Neuroendocrine convertase 2 (PCSK2) in Homo sapiens [P16519]

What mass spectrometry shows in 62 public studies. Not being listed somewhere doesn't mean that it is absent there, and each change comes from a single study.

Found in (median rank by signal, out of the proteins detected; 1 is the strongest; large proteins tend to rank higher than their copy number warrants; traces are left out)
- pancreatic islets	rank 260 of 3600 (3 studies, 19 to 610)
- vitreous humor	rank 260 of 590 (2 studies, 250 to 260)
- TT cells	rank 1100 of 8100 (1 study)
- pancreatic neuroendocrine neoplasm	rank 990 of 7000 (1 study)
- outer annulus fibrosus	rank 500 of 1500 (1 study)
- paraganglioma	rank 770 of 3500 (1 study)
- aqueous humor	rank 370 of 780 (5 studies, 73 to 750)
- cerebrospinal fluid	rank 560 of 1100 (8 studies, middle half 480 to 660)
- adrenal medulla	rank 890 of 2400 (1 study)
- pancreatic β-like cell spheroids	rank 910 of 2400 (1 study)
- stem cell-derived islets	rank 1300 of 4700 (1 study)
- alveolar type 2 epithelial cells	rank 1300 of 2600 (1 study)
- WaGa cells (Homo sapiens with Merkel cell polyomavirus)	rank 1700 of 4200 (1 study)
- motor cortex	rank 1500 of 3000 (1 study)
- adrenal gland	rank 2500 of 6300 (1 study)
- frontal cortex	rank 2200 of 4100 (3 studies, 1800 to 4000)
- substantia nigra	rank 2500 of 5000 (2 studies, 2100 to 2900)
- pheochromocytoma cells	rank 2200 of 3600 (1 study)
- NCI-H660 cells	rank 3500 of 9500 (1 study)
- PeTa cells	rank 2300 of 3700 (1 study)
- Ewing sarcoma cells	rank 3200 of 7300 (1 study)
- hippocampus	rank 2700 of 4800 (3 studies, 2600 to 3600)
- temporal cortex	rank 2800 of 5300 (1 study)
- temporal lobe	rank 2600 of 3800 (1 study)
- perirhinal cortex	rank 3200 of 4900 (1 study)
- cerebral cortex	rank 3400 of 5600 (3 studies, 3300 to 3600)
- iPSC-derived cortical neurons	rank 3100 of 4600 (1 study)
- CA1 region of hippocampus	rank 3600 of 5300 (1 study)
- white matter	rank 4100 of 6900 (1 study)
- prefrontal cortex	rank 4600 of 8500 (1 study)
- COR-L24 cells	rank 5200 of 8500 (1 study)
- iPSC-derived dopaminergic neurons	rank 5300 of 8800 (1 study)
- induced neurons	rank 5200 of 7600 (1 study)
- lung	rank 5900 of 8800 (1 study)
- SK-MEL-28 cells	rank 6800 of 11000 (1 study)
- Merkel cell carcinoma xenograft tumor (Homo sapiens with Mus musculus)	rank 7100 of 11000 (1 study)

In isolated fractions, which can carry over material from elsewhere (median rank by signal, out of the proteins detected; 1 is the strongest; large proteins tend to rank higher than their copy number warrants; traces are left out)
- HCC4018 cells, culture medium	rank 110 of 1500 (1 study)
- NCI-H2081 cells, culture medium	rank 110 of 1400 (1 study)
- neuroblastoma xenograft, plasma membrane	rank 720 of 4500 (1 study)

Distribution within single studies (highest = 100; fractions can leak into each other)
- TT cells 100, COR-L24 cells 6

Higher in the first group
- cortical organoids (IDMA medium) vs undifferentiated iPSCs, in 10-week cortical organoids differentiated from human induced pluripotent stem cells vs human induced pluripotent stem cells (UCLiOO017-A-1 line): quantified only in IDMA organoid (n=3)
- day 7 of neuronal induction vs undifferentiated iPSCs, in human iPSC-derived cells carrying doxycycline-inducible NGN2, cultured feeder-free: quantified only in Day 7 neurons (n=3)
- day 14 of neuronal induction vs undifferentiated iPSCs, in human iPSC-derived cells carrying doxycycline-inducible NGN2, cultured feeder-free: quantified only in Day 14 neurons (n=3)
- day 10 of neuronal differentiation vs undifferentiated iPSCs, in human KOLF2.1J iPSCs differentiated into neurons in culture: 1300-fold (n=5)
- day 14 of neuronal differentiation vs undifferentiated iPSCs, in human KOLF2.1J iPSCs differentiated into neurons in culture: 2700-fold (n=5)
- day 21 of neuronal differentiation vs undifferentiated iPSCs, in human KOLF2.1J iPSCs differentiated into neurons in culture: 3900-fold (n=5)
- day 28 of neuronal differentiation vs undifferentiated iPSCs, in human KOLF2.1J iPSCs differentiated into neurons in culture: 3700-fold (n=5)
- large cell neuroendocrine carcinoma vs adenocarcinoma, in early-stage non-small cell lung cancer tumours: 1.8-fold (n=10)
- ONECUT2 induction with doxycycline vs uninduced, in human NCI-H510 small cell lung cancer cells with doxycycline-inducible ONECUT2: 6.9-fold (n=4)
- early-onset Alzheimer's disease vs age-matched cognitively unimpaired younger controls, in post-mortem middle temporal lobe grey matter from human donors: 1.6-fold (n=11)
- TA shRNA knockdown vs no knockdown, both with doxycycline for 9 days, in human WaGa Merkel cell carcinoma cells: 1.6-fold (n=3)

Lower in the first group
- H1N1 (MOI 5, 48 h) vs mock infection, in human iPSC-derived (KOLF2.1J) neurons differentiated for 21 days: 1.6-fold (n=3)
- H1N1 (MOI 5, 5 days) vs mock infection, in human iPSC-derived (KOLF2.1J) neurons differentiated for 21 days: 1.7-fold (n=3)

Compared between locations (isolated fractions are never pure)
- density fraction 4 (endo-lysosomal-enriched EVs) vs fraction 1 (plasma membrane-enriched EVs), in extracellular vesicles isolated by density gradient from postmortem brain tissue of individuals with Alzheimer's disease: 1.6-fold higher (n=8)
- density fraction 7 (mitochondria-enriched EVs) vs fraction 4 (endo-lysosomal-enriched EVs), in extracellular vesicles isolated by density gradient from postmortem brain tissue of individuals with Alzheimer's disease: 2.4-fold lower (n=8)
- islets vs exocrine tissue, non-pregnant, in Homo sapiens: 11-fold higher (n=6)
- tumor cell compartment vs stroma compartment, primary tumor, in Homo sapiens: 8.1-fold higher (n=12)